TKL1 (Transketolase), Candida albicans

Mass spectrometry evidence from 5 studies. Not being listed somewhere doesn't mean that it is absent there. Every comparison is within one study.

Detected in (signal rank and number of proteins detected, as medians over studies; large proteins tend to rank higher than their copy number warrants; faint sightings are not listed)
cultured cells	#82 of 3800 (2 studies, 53 to 110)
bone marrow-derived macrophages (Mus musculus with Candida albicans)	#280 of 9300 (1 study)

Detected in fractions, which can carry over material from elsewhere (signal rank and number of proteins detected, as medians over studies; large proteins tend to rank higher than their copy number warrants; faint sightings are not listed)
biofilm, extracellular vesicles	#50 of 400 (1 study)
cultured cells, mitochondria	#450 of 2000 (1 study)